## Nup98-96, Nuclear pore complex protein Nup98-Nup96 in Drosophila melanogaster

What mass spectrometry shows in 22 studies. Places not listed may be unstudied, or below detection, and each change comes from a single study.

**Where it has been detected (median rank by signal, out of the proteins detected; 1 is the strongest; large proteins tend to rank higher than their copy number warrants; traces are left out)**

• S2R+ cells [rank 540 of 4200 (1 study)]
• preblastoderm embryo extract [rank 590 of 2500 (1 study)]
• testis [rank 990 of 5700 (1 study)]
• prepupa [rank 1800 of 6900 (1 study)]
• head [rank 1500 of 4600 (4 studies, 580 to 2200)]
• midgut [rank 1500 of 2400 (1 study)]
• whole body [rank 2200 of 4900 (2 studies, 1800 to 2700)]
• larva [rank 2600 of 5100 (2 studies, 2000 to 3200)]

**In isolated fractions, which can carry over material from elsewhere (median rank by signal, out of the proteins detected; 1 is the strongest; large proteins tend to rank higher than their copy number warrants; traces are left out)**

• embryo, nuclear matrix [rank 37 of 1300 (1 study)]
• embryo, nucleus [rank 190 of 3600 (1 study)]
• Kc167 cells, nucleus [rank 340 of 3600 (1 study)]
• L2-4 cells, chromatin [rank 680 of 3400 (1 study)]
• L2-4 cells, soluble nuclear extract [rank 820 of 3800 (1 study)]
• L2-4 cells, final pellet [rank 960 of 3300 (1 study)]
• S2 cells, lipid droplets [rank 1100 of 4100 (1 study)]

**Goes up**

• P. entomophila infection (6 h) vs uninfected [dissected guts of adult male Drosophila melanogaster]: 1.6× (n=5)
• P. entomophila infection (16 h) vs uninfected [dissected guts of adult male Drosophila melanogaster]: 2× (n=5)
• P. entomophila infection (16 h) vs uninfected [dissected guts of adult female Drosophila melanogaster]: 2.3× (n=5)
• salm knockdown vs wild type [indirect flight muscles of adult Drosophila melanogaster]: 1.5× (n=2)

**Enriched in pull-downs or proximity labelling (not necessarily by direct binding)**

• cytosolic V5-TurboID vs lacZ without TurboID [NeutrAvidin pull-downs of biotinylated proteins from fat body of Drosophila melanogaster larvae 6 h after wing imaginal disc ablation]: 29× (n=3)
• cytosolic V5-TurboID vs lacZ without TurboID [NeutrAvidin pull-downs of biotinylated proteins from fat body of Drosophila melanogaster larvae 0 h after wing imaginal disc ablation]: 18× (n=3)
• Hrp48-GFP pull-down vs GFP alone [anti-GFP pull-downs from ovaries of transgenic Drosophila melanogaster flies]: quantified only in Hrp48 (n=3)
• anti-dCoREST pull-down vs IgG control [anti-dCoREST pull-downs from nuclear extracts of Drosophila melanogaster S2 cells]: 7.7× (n=4)
• TurboID-Cmb vs control lacking Cmb [streptavidin pull-downs of the detergent-insoluble fraction from Drosophila S2 cells]: quantified only in TurboID-Cmb (n=3)
• Cmb:GFP with GFP nanobody-TurboID vs flies without Cmb:GFP [streptavidin pull-downs from testes lysates of Drosophila expressing GFP nanobody-TurboID]: 2.2× (n=3)